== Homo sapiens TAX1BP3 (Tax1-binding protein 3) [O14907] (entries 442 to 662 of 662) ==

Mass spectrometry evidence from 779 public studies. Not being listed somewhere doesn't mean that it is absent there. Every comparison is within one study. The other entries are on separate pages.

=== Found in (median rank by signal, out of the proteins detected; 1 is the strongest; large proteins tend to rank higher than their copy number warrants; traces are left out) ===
- THP-1 cells	no. 4200 of 7100 (1 study)
- OECM-1 cells	no. 4100 of 6700 (1 study)
- TIG-3 cells	no. 4100 of 6700 (1 study)
- leukemic stem/progenitor cells	no. 4400 of 7800 (1 study)
- LM2 cells	no. 4300 of 7400 (1 study)
- 293T cells (Homo sapiens with Severe acute respiratory syndrome coronavirus 2)	no. 4400 of 7600 (1 study)
- A549 cells (Homo sapiens with Human adenovirus C serotype 5)	no. 3800 of 5600 (1 study)
- urothelial cells (Homo sapiens with BK polyomavirus)	no. 4400 of 7500 (1 study)
- K562 cells	no. 4500 of 7700 (3 studies, 4400 to 4800)
- Calu-3 cells (Homo sapiens with Severe acute respiratory syndrome coronavirus 2)	no. 4400 of 7400 (3 studies, 2600 to 4500)
- HFFF2 cells (Homo sapiens with Human betaherpesvirus 5)	no. 4200 of 6800 (1 study)
- Caco-2 cells (Homo sapiens with Severe acute respiratory syndrome coronavirus 2)	no. 4400 of 7400 (1 study)
- Caco-2 cells	no. 4400 of 7100 (2 studies, 4200 to 4600)
- mobilized peripheral blood CD34+ cells	no. 4800 of 8300 (1 study)
- 293T cells	no. 4500 of 7600 (1 study)
- N/TERT-1 keratinocytes	no. 4300 of 6900 (1 study)
- iPSC-derived microglia	no. 4300 of 6700 (2 studies, 4100 to 4500)
- patient-derived tumoroids	no. 4300 of 6600 (1 study)
- SW1990 cells	no. 4500 of 7000 (1 study)
- SNU-423 cells	no. 4400 of 6600 (1 study)
- proximal tubular epithelial cells	no. 4300 of 6400 (1 study)
- SK-MEL-28 cells	no. 5700 of 11000 (1 study)
- metastatic pancreatic ductal adenocarcinoma tumor	no. 4600 of 7000 (1 study)
- fibroblasts (Homo sapiens with human cytomegalovirus)	no. 4500 of 6600 (1 study)
- giant cell tumor of bone cells	no. 4600 of 7000 (1 study)
- WM239A cells	no. 4600 of 7200 (1 study)
- Huh7 cells (Homo sapiens with SARS coronavirus)	no. 4400 of 6500 (1 study)
- pericytes (Homo sapiens with Human immunodeficiency virus 1 with Severe acute respiratory syndrome coronavirus 2)	no. 4500 of 6500 (1 study)
- medulloblastoma tumor	no. 5100 of 8300 (1 study)
- pericytes (Homo sapiens with Severe acute respiratory syndrome coronavirus 2)	no. 4500 of 6500 (1 study)
- iPSC-derived dopaminergic neurons	no. 5400 of 8800 (1 study)
- TT cells	no. 5200 of 8100 (1 study)
- HFFF-TERT fibroblasts (Homo sapiens with Human betaherpesvirus 5)	no. 5100 of 7800 (1 study)
- prefrontal cortex	no. 5300 of 8500 (1 study)
- lymphoma cell lines	no. 5600 of 9100 (1 study)
- osteosarcoma cells	no. 4900 of 7100 (1 study)
- Merkel cell carcinoma xenograft tumor (Homo sapiens with Mus musculus)	no. 7200 of 11000 (1 study)
- LS180 cells	no. 7600 of 11000 (1 study)

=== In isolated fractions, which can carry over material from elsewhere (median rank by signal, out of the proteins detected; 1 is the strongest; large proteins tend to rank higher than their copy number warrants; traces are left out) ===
- brain white matter, myelin	no. 420 of 4600 (1 study)
- endothelial cell-pericyte junctions, cell-cell junctions	no. 170 of 630 (1 study)
- SW480 cells, culture medium	no. 490 of 5100 (1 study)
- iPSC-derived astrocytes, extracellular vesicles	no. 580 of 3600 (1 study)
- foreskin fibroblasts, cytoplasm	no. 850 of 5900 (1 study)
- LS1034 cells, culture medium	no. 860 of 5700 (1 study)
- iPSC-derived astrocytes, extracellular vesicles (Homo sapiens with JC polyomavirus)	no. 700 of 3600 (1 study)
- MDA-MB-231 cells, cytosol	no. 800 of 4200 (1 study)
- iPSC-derived astrocytes, culture medium	no. 730 of 3100 (1 study)
- 16HBE14o- cells, microvesicles	no. 850 of 3800 (1 study)
- fibroblasts, mitochondria-enriched membranes	no. 860 of 3100 (1 study)
- IMR-90 cells, soluble fraction	no. 1400 of 7100 (1 study)
- A549 cells, early endosomes (Homo sapiens with Influenza A virus)	no. 1500 of 7400 (1 study)
- BEAS-2B cells, cytoplasm	no. 1100 of 3800 (1 study)
- 16HBE14o- cells, microvesicles (Homo sapiens with Mycobacteroides abscessus)	no. 1200 of 4500 (1 study)
- SH-SY5Y cells, plasma membrane	no. 1200 of 4600 (1 study)
- neuroblastoma xenograft, plasma membrane	no. 1300 of 4500 (1 study)
- Jurkat cells, extracellular vesicles	no. 1400 of 4600 (1 study)
- A549 cells, late endosomes (Homo sapiens with Influenza A virus)	no. 1700 of 7200 (1 study)
- engineered vascular tissue, soluble extract	no. 1900 of 8100 (1 study)
- engineered vascular tissue, ECM-enriched extract (guanidine)	no. 2300 of 7800 (1 study)

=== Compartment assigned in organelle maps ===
- cytoplasm	MRC-5 cells, fibroblasts, HCT116 cells
- cytosol	SGBS adipocytes, SGBS preadipocytes, A549 cells

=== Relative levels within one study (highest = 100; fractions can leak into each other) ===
- thyroid cancer cells 100, kidney cancer cell lines 80, biliary tract cancer cell lines 77, pleura cancer cell lines 75, down to haematopoietic and lymphoid cancer cell lines 21
- BT-549 cells 100, HCC1937 cells 78, HCC1954 cells 70, HCC70 cells 70, down to LCC2 cells 52
- hepatic stellate cells 100, liver sinusoidal endothelial cells 57, Kupffer cells 6
- foreskin fibroblasts 100, embryonic stem cells 54, embryoid bodies 51
- ACHN cells 100, A-498 cells 76, Caki-1 cells 70, ECRF24 cells 46, down to Caki-2 cells 37
- OCI-AML3 cells 100, ML-2 cells 69, MV4-11 cells 31, SIG-M5 cells 25, down to NB4 cells 13
- SK-MEL-3 cells 100, SH-4 cells 77, RPMI-7951 cells 75, G-361 cells 39, down to SK-MEL-1 cells 19
- HFE cells 100, MKN cells 33, NUGC cells 28
- HUVEC 100, iPSC-derived endothelial cells 79, induced pluripotent stem cells 15
- CAL-33 cells 100, SK-N-AS cells 22, HEK293T cells 17, Jurkat cells 9
- adipocytes 100, stromal vascular fraction 36, white adipose tissue 27
- RPE1 cells 100, U2OS cells 31, HCT116 cells 19, HEK293T cells 13
- PH5CH hepatocytes 100, Hep3B cells 76, SNU-387 cells 58, Huh7 cells 57, down to HepG2 cells 19
- BLM cells 100, MCF7 cells 83, SK-MEL-147 cells 81, NCI-H1975 cells 62, down to K562 cells 3
- MIA PaCa-2 cells 100, HPAC cells 84, PANC-1 cells 83, AsPC-1 cells 72, down to Panc 10.05 cells 10
- PH5CH-LTm cells 100, PH5CM-LTb1 cells 99, PH5CH cells 85, Hep3B cells 65, down to HepG2 cells 16
- NCI-H1975 cells culture medium 100, NCI-H23 cells culture medium 67, NCI-H1437 cells culture medium 35
- pancreatic stellate cells 100, PANC-1 and stellate cell co-culture 16, PANC-1 cells 9
- KURAMOCHI cells 100, ES-2 cells 76, CaOV3 cells 73, JHOC-5 cells 73, down to NIH:OVCAR-3 cells 26

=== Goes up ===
- gemcitabine (20 nM, 24 h) vs untreated [human A375 melanoma cells]: 1.9x (n=3)
- bleomycin (60 ug/mL, 72 h) vs DMSO control [human A549 lung adenocarcinoma cells]: 1.5x (n=5)
- 24 h after induction vs uninduced, both DMSO vehicle [chromatin fraction of human BLaER1 cells]: 2.7x (n=3)
- CHIR99021 vs untreated [concentrated conditioned medium of human bone marrow-derived multipotent stromal cells cultured in serum-free medium]: 1.7x (n=4)
- IFN-gamma vs untreated [concentrated conditioned medium of human bone marrow-derived multipotent stromal cells cultured in serum-free medium]: 1.8x (n=4)
- CHIR99021 plus IFN-gamma vs untreated [concentrated conditioned medium of human bone marrow-derived multipotent stromal cells cultured in serum-free medium]: 1.9x (n=4)
- triple-negative breast tumor vs matched adjacent non-tumor tissue [surgically resected breast tissue from patients with triple-negative breast cancer]: 2.1x (n=9)
- SARS-CoV-2 infection (24 h) vs mock [human Calu-3 cells]: 1.7x (n=3)
- differentiated cells vs stem cells [differentiated epithelial cells of human colon organoids grown in vitro vs stem cells of human colon organoids grown in vitro]: 1.5x (n=3)
- 1% O2 vs 20% O2 for 7 days [primary human coronary artery endothelial cells cultured for 7 days]: 1.5x (n=5)
- conversion into adipocyte-like cells vs non-converted fibroblasts [normal human dermal fibroblasts cultured in vitro]: 1.7x (n=6)
- orthochromatic stage vs polychromatophilic stage [FACS-sorted erythroid cells from in vitro differentiation of human CD34+ hematopoietic stem and progenitor cells]: 1.7x (n=4)
- hydrocortisone (2.75 µM, 48 h) vs vehicle [human H1944 lung adenocarcinoma cells grown after hormone deprivation]: 1.8x (n=3)
- conditioned medium from UVA-irradiated NHEK vs from non-irradiated NHEK [human HaCaT keratinocyte cell line]: 1.5x (n=7)
- IFNγ vs untreated, in TAP2 knockout cells [human HAP1 TAP2 knockout cells]: 1.5x (n=3)
- TGFB1 (10 ng/mL, 48 h) vs untreated [human HCCLM3 hepatocellular carcinoma cells]: 1.8x (n=3)
- CSC-enriched spheroids in serum-free 3D culture vs adherent parental cells in serum-containing medium [human HCT116 colorectal cancer cells]: quantified only in CSC spheroids (n=3)
- ATP5F1B knockout vs wild type [human HEK293 cells]: 1.9x (n=3)
- SDHA knockout vs control [human HEK293 cells]: 2x (n=3)
- HBO1 overexpression vs empty vector [human HEK293T cells]: quantified only in HBO1 overexpression (n=3)
- day 12 of hepatogenic differentiation vs day 0 undifferentiated [human induced pluripotent stem cells undergoing hepatogenic differentiation]: 1.6x (n=4)
- serum-free substitute vs fetal bovine serum at seeding, 2 weeks culture [3D spheroids of primary human hepatocytes]: quantified only in Serum-free week 2 (n=4)
- Zika virus infection vs mock, in empty-vector control cells [human Huh7.5 hepatoma cells transduced with lentivirus]: 2.4x (n=4)
- dengue virus 2 infection vs mock, in empty-vector control cells [human Huh7.5 hepatoma cells transduced with lentivirus]: 2.2x (n=5)
- pro-fibrotic conditions (no bFGF, higher seeding density) vs control (bFGF) [decellularized extracellular matrix deposited by iPSC-derived cardiac fibroblasts]: 2.2x (n=3)
- day 60 vs day 5 of maturation, wild type [human iPSC-derived cardiomyocytes]: 4.5x (n=3)
- day 60 vs day 5 of maturation, cTnC D65A mutant [human iPSC-derived cardiomyocytes]: 2.3x (n=3)
- iPSC-derived endothelial cells (day 21) vs undifferentiated iPSCs [human iPSC-derived endothelial cells vs human induced pluripotent stem cells]: 4.6x (n=3)
- day 17 of differentiation vs day 0 [human induced pluripotent stem cells differentiated into keratinocytes in culture]: 3.1x (n=5)
- day 21 of differentiation vs day 0 iPSCs [human Ff-I01 iPSCs differentiated into hepatocyte-like cells in 2D culture]: 1.7x (n=3)
- apical-out suspension culture vs Matrigel culture, both in differentiation medium for 6 days [human jejunal enteroids derived from adult stem cells]: 2.3x (n=4)
- chronic BRAF-inhibitor resistant vs parental, both DMSO-treated [human K029A melanoma cells]: 1.6x (n=3)
- CDS2 knockout vs control sgRNA [human K562 leukemia cells]: 1.6x (n=4)
- day 34 vs day 22 of differentiation [kidney organoids differentiated from human induced pluripotent stem cells]: 1.5x (n=3)
- severe alcohol-related hepatitis vs healthy liver [RIPA-soluble protein fraction of human liver tissue]: 3.2x (n=11)
- 10 nM R1881 vs ethanol vehicle [human LNCaP cells grown in charcoal-stripped serum medium]: 1.5x (n=3)
- day 15 of differentiation vs day 0, wild type [human LUHMES cells differentiated towards neurons in culture]: 2.2x (n=3)
- M1 macrophages vs monocytes [monocyte-derived myeloid cells from healthy human blood donors vs monocytes from healthy human blood donors]: 3.6x (n=3)
- M2 macrophages vs monocytes [monocyte-derived myeloid cells from healthy human blood donors vs monocytes from healthy human blood donors]: 4x (n=3)
- FGF4 (24 h) vs control [human MCF-7 breast cancer cells]: 1.5x (n=3)
- formalin-fixed paraffin-embedded vs fresh frozen preservation [WHO grade I meningioma tumour tissue from patients]: 3.4x (n=8)
- pomalidomide (24 h) vs DMSO [human MM.1S multiple myeloma cells]: 1.4x (n=2)
- YKL-06-102 (24 h) vs DMSO [human MM.1S multiple myeloma cells]: 1.4x (n=2)
- 12 h after enzymatic dissociation vs undissociated monolayer [human induced pluripotent stem cell-derived retinal pigment epithelium monolayers]: 1.4x (n=3)
- 48 h after enzymatic dissociation vs undissociated monolayer [human induced pluripotent stem cell-derived retinal pigment epithelium monolayers]: 1.5x (n=3)
- heterozygous USP7 knockout vs wild type, undifferentiated [human SH-SY5Y neuroblastoma cells]: 2.1x (n=3)
- heterozygous USP7 knockout vs wild type, differentiated [human SH-SY5Y neuroblastoma cells]: 6.6x (n=3)
- 500 nM decitabine vs untreated [human SKOV3-IP1 ovarian cancer cells]: 1.6x (n=3)
- MZ1-resistant vs parental [human SUM159 breast cancer cells]: 1.8x (n=4)
- 2% DMSO vs N2B27 medium without DMSO [human naive pluripotent stem cells differentiated in 2D culture toward trophectoderm]: 1.6x
- 32 °C vs 37 °C in CPSF6 knockdown cells [human U-2 OS osteosarcoma cells]: 1.7x (n=4)

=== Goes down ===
- 22Rv1 prostate cancer cells vs benign RWPE-1 cells, both in MEM [human 22Rv1 prostate cancer cells vs human RWPE-1 benign prostate epithelial cells]: 4.8x (n=3)
- thalidomide-degrader-resistant vs parental [human A1847 ovarian cancer cells]: 1.9x (n=4)
- EBV infection (2 days) vs uninfected [primary B cells isolated from human peripheral blood and cultured]: 1.6x (n=3)
- adipogenic differentiation (14 days) vs undifferentiated [human bone marrow-derived mesenchymal stromal cells expanded in culture]: 2.6x (n=5)
- 3D culture vs 2D culture [human C3A hepatocellular carcinoma cells]: 2.1x (n=3)
- development group (neonates and infants) vs children and adults [brain microvessels isolated from post-mortem human cortex]: 2.5x (n=10)
- day 43 vs day 0 of differentiation [human cerebral organoids derived from stem cells]: 1.4x (n=4)
- day 70 vs day 0 of differentiation [human cerebral organoids derived from stem cells]: 1.6x (n=4)
- day 120 vs day 0 of differentiation [human cerebral organoids derived from stem cells]: 1.7x (n=4)
- doxycycline-induced EWSR1-FLI1 knockdown vs untreated [human CHLA-10 Ewing sarcoma cells with doxycycline-inducible EWSR1-FLI1 shRNA]: 2.5x (n=3)
- cortical organoids (IDMA medium) vs undifferentiated iPSCs [10-week cortical organoids differentiated from human induced pluripotent stem cells vs human induced pluripotent stem cells (UCLiOO017-A-1 line)]: quantified only in iPSC (n=3)
- 14 days of differentiation (PBS) vs undifferentiated [human neural stem cells differentiated in culture for 14 days vs human neural stem cells in culture]: 1.6x (n=3)
- rosiglitazone vs solvent control [adipocytes differentiated in culture from stromal vascular fraction cells of human subcutaneous adipose tissue]: 1.7x (n=7)
- toxic epidermal necrolysis vs healthy skin [pan-cytokeratin-positive keratinocytes laser-microdissected from FFPE skin biopsies of people]: 1.6x (n=5)
- Barrett's esophagus vs normal esophagus [esophageal biopsies from humans]: 1.6x (n=5)
- STIL vs FOXJ1-negative epithelium [laser-microdissected epithelial cells from human fallopian tube lesions and high-grade serous carcinoma]: 2.3x (n=8)
- AAV5 triple transfection (72 h) vs mock transfection [human FreeStyle 293-F (HEK293) suspension cells]: 1.7x (n=3)
- MFN2-FLAG re-expression vs MFN2 knockout [human HEK293 cells]: 1.6x (n=5)
- miR-34a vs negative control siRNA [human HEK293T cells]: 1.3x (n=5)
- abasic-modified miR-34a vs negative control siRNA [human HEK293T cells]: 1.3x (n=5)
- HNF4A SUMO consensus motif mutant (K365R, D367A) vs wild type, at day 9 [hepatic progenitor cells (day 9 of differentiation) derived from human embryonic stem cells]: 1.7x (n=4)
- HCMV infection (72 h) vs mock, in wild-type cells [human HFF-1 foreskin fibroblasts]: 2.2x (n=4)
- HCMV infection (48 h) vs mock, in ZAP knockout cells [human HFF-1 foreskin fibroblasts]: 1.8x (n=4)
- HCMV infection (72 h) vs mock, in ZAP knockout cells [human HFF-1 foreskin fibroblasts]: 1.9x (n=4)
- Torin2 (24 h) vs DMSO [human HMC3 microglial cells]: 1.7x (n=3)
- Ngn2-induced neurons (18 days) vs hiPSCs [human hiPSC-derived Ngn2-induced neurons vs human hiPSCs]: 3.5x (n=2)
- day 2 vs day 0 of neuronal differentiation [H9 human embryonic stem cells differentiating into induced neurons by NGN2 induction]: 1.6x (n=2)
- day 4 vs day 0 of neuronal differentiation [H9 human embryonic stem cells differentiating into induced neurons by NGN2 induction]: 1.4x (n=2)
- day 6 vs day 0 of neuronal differentiation [H9 human embryonic stem cells differentiating into induced neurons by NGN2 induction]: 1.6x (n=2)
- day 8 vs day 0 of neuronal differentiation [H9 human embryonic stem cells differentiating into induced neurons by NGN2 induction]: 1.4x (n=2); this study has 2 more such comparisons
- iPSC 201B7 vs parental dermal fibroblasts [human induced pluripotent stem cells 201B7 vs human dermal fibroblasts HDF1388 in culture]: 2.8x (n=3)
- JC polyomavirus infection (day 14) vs mock infection [small extracellular vesicles from the supernatant of human iPSC-derived astrocytes]: 1.8x (n=4)
- JC polyomavirus infection (day 21) vs mock infection [small extracellular vesicles from the supernatant of human iPSC-derived astrocytes]: 2.1x (n=4)
- JC polyomavirus infection (day 28) vs mock infection [small extracellular vesicles from the supernatant of human iPSC-derived astrocytes]: 2.2x (n=4)
- IFNγ plus LPS (48 h) vs untreated [macrophages differentiated from human induced pluripotent stem cells]: 1.9x (n=3)
- IFNγ plus LPS vs IL-4 (48 h) [macrophages differentiated from human induced pluripotent stem cells]: 2.6x (n=3)
- day 28 of neuronal differentiation vs undifferentiated iPSCs [human KOLF2.1J iPSCs differentiated into neurons in culture]: 2x (n=5)
- day 7 of differentiation vs day 0 iPSCs [human Ff-I01 iPSCs differentiated into hepatocyte-like cells in 2D culture]: 1.6x (n=3)
- differentiation day 2 (48 h) vs proliferating myoblasts (day -1) [immortalized human KM155C25 skeletal muscle satellite cells]: 1.3x (n=3)
- differentiation day 3 (72 h) vs proliferating myoblasts (day -1) [immortalized human KM155C25 skeletal muscle satellite cells]: 1.6x (n=3)
- differentiation day 4 (96 h) vs proliferating myoblasts (day -1) [immortalized human KM155C25 skeletal muscle satellite cells]: 1.7x (n=3)
- hepatocellular carcinoma vs intrahepatic cholangiocarcinoma on normal liver [fresh-frozen tumour tissue from patients with liver or bile duct cancers]: 7.8x (n=6)
- MALAT1 knockdown vs negative control [human LM3 hepatocellular carcinoma cells]: 2.6x (n=3)
- LNCaP prostate cancer cells vs benign RWPE-1 cells, both in MEM [human LNCaP prostate cancer cells vs human RWPE-1 benign prostate epithelial cells]: 3.7x (n=3)
- co-culture with neural progenitor cells vs spheroids alone [human MCF-7 breast cancer cells FACS-sorted from 3D spheroids]: 1.7x (n=4)
- long-term estrogen-deprived (LTED) vs parental, both serum-starved and unstimulated [human MCF7 breast cancer cells]: 1.7x (n=3)
- long-term estrogen-deprived (LTED) cells in their own estrogen-free medium vs parental cells in normal medium [human MCF7 breast cancer cells]: 1.6x (n=3)
- long-term estrogen deprivation vs parental regular medium [human MCF7 breast cancer cells]: 1.9x (n=3)
- TR-57 (150 nM, 48 h) vs DMSO vehicle [human MDA-MB-231 triple-negative breast cancer cells]: 1.6x (n=11)
- WEHI-092 (10 µM, 24 h) vs DMSO [human MDA-MB-231 breast cancer cells]: 1.6x (n=4)
- radioresistant vs parental (radiosensitive) [human MDA-MB-231 triple-negative breast cancer cells]: 2x (n=3)
- WEHI-092 (10 µM, 24 h) vs DMSO [human MiaPaCa-2 pancreatic cancer cells]: 1.7x (n=5)
- 100 nM crenolanib vs DMSO control [extracellular vesicles secreted by human MOLM-14 acute myeloid leukemia cells]: 1.4x (n=3)
- day 10 vs day 1 of differentiation, with IGF1 [primary human myotubes differentiated in culture from skeletal muscle myoblasts in serum-free medium]: 8.9x (n=4)
- PC3 prostate cancer cells vs benign RWPE-1 cells, both in MEM [human PC3 prostate cancer cells vs human RWPE-1 benign prostate epithelial cells]: 2.7x (n=3)
- signet ring carcinoma cells vs non-cancerous epithelial cells [laser-microdissected cells from formalin-fixed prostate tissue of a patient with signet ring cell carcinoma]: 2.6x (n=3)
- KSFM vs MEM culture medium in RWPE-1 cells [human RWPE-1 benign prostate epithelial cells]: 1.8x (n=3)
- 2 days after wounding vs 1 day after wounding [full-thickness skin biopsies from leg wounds of healthy older adults]: 1.9x (n=14)
- 7 days after wounding vs 1 day after wounding [full-thickness skin biopsies from leg wounds of healthy older adults]: 1.6x (n=14)
- DOT1L inhibitor plus EZH2 inhibitor vs DMSO [human SU-DHL-6 diffuse large B cell lymphoma cells]: 1.6x (n=4)
- CPSF6 knockdown vs non-silencing control, both at 37 °C [human U-2 OS osteosarcoma cells]: 2x (n=4)
- CPSF6 knockdown vs non-silencing control, both at 32 °C [human U-2 OS osteosarcoma cells]: 1.5x (n=4)
- CPSF6 knockdown vs non-silencing control, both at 39 °C [human U-2 OS osteosarcoma cells]: 2.8x (n=4)

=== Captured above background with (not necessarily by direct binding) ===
- Flag-Tet2CD pull-down vs empty vector pull-down [anti-FLAG pull-downs from human SW480 colon cancer cells]: quantified only in SW480 Tet2CD (n=3, technical repeats)

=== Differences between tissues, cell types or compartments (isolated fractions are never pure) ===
- primary adipocytes vs stromal vascular fraction [Homo sapiens]: 2.3x higher (n=7)
- nucleus vs cytosol, resting cells [Homo sapiens CD4+ T cells]: 4.8x lower (n=3)
- membrane/organelle fraction vs cytosol, resting cells [Homo sapiens CD4+ T cells]: 3.6x lower (n=3)
- embryonic stem cells vs foreskin fibroblasts [Homo sapiens]: 3.4x lower (n=3)
- foreskin fibroblasts vs H9 embryonic stem cells [Homo sapiens]: 1.9x higher (n=3)
- foreskin fibroblasts vs HS980 embryonic stem cells [Homo sapiens]: 1.4x higher (n=3)
- nuclear vs cytoplasmic fraction, mock-infected [Homo sapiens foreskin fibroblasts]: 8.2x lower (n=3)
- hepatic stellate cells vs hepatocytes [Homo sapiens]: quantified only in Stellate cells (n=3)
- HepG2 cells vs PH5CH hepatocytes [Homo sapiens]: 5.1x lower (n=3)
- HLE cells vs PH5CH hepatocytes [Homo sapiens]: 2.6x lower (n=3)
- Huh-7 Lunet hepatoma cells vs HEK293 cells [Homo sapiens]: 1.8x higher (n=4)
- HUVECs vs iPSCs [Homo sapiens]: 4.6x higher (n=3)
- hiPS cells vs HEK293 cells, both carrying inducible KRAB-dCas9 [Homo sapiens]: 3.5x higher (n=3)
- 30,000 g pellet vs 10,000 g pellet [extracellular vesicles from conditioned medium of human Jurkat cells]: 2.6x lower (n=3)
- 100,000 g pellet vs 10,000 g pellet [extracellular vesicles from conditioned medium of human Jurkat cells]: 2.4x lower (n=3)
- KURAMOCHI vs NIHOVCAR3 cells [Homo sapiens]: 3.8x higher (n=6)
- islets vs exocrine tissue, non-pregnant [Homo sapiens]: 2.3x lower (n=6)
- stroma vs tumor epithelium [Homo sapiens]: 1.8x higher (n=15)
- small extracellular vesicles vs cell lysate [human SW480 colorectal cancer cells]: 1.9x higher (n=3)
- small extracellular vesicles vs cell lysate [human SW620 colorectal cancer cells]: quantified only in SW620 sEV (n=3)
- large extracellular vesicles vs cell lysate [human SW620 colorectal cancer cells]: quantified only in SW620 lEV (n=3)
- small membrane-bound remnants vs cell lysate [human SW620 colorectal cancer cells]: quantified only in SW620 sMB-R (n=3)
- white matter vs cortex in control brain [laser-microdissected formalin-fixed post-mortem human brain tissue]: 5.9x higher (n=3)

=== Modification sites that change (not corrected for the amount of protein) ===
- S2 phosphorylation (O14907): 10% serum (10 min) vs untreated [human cardiac myocytes (HCM) in culture]: 58x higher (n=4)
- S61 phosphorylation (O14907): cisplatin for 24 h vs untreated, V5 control cells [human OVCAR5 ovarian cancer cells]: 2.7x lower (n=4)
- S61 phosphorylation (O14907): USP7 inhibitor (4 h) vs untreated [human retinal pigment epithelial cells]: 1.3x higher (n=2)